NARFL (Fe_hyd_SSU domain-containing protein) in Gallus gallus

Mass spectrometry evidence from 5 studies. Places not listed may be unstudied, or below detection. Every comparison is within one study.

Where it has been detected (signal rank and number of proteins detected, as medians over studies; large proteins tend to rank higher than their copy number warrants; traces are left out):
- DT40 cells — #1700 of 6100 (1 study)
- midbrain — #2100 of 5800 (1 study)
- bursa of Fabricius (Gallus gallus with Reticuloendotheliosis virus) — #3100 of 5600 (1 study)
- liver — #3700 of 5300 (1 study)

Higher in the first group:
- day 6 vs day 1 of chondrogenic culture, in chondrogenic micromass cultures from chicken embryonic limb bud chondroprogenitor cells: 1.9x (n=3)